Title: clpP – ATP-dependent Clp protease proteolytic subunit in Oryza sativa

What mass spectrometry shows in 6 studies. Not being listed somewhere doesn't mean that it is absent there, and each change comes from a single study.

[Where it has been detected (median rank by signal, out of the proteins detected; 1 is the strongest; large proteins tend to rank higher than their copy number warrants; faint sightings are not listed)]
* shoot (Oryza sativa with Rhizoctonia solani) [rank 950 of 4300 (1 study)]
* shoot [rank 1100 of 4300 (1 study)]
* leaf [rank 1700 of 7700 (4 studies, 1300 to 3700)]
* seedling [rank 1900 of 4200 (1 study)]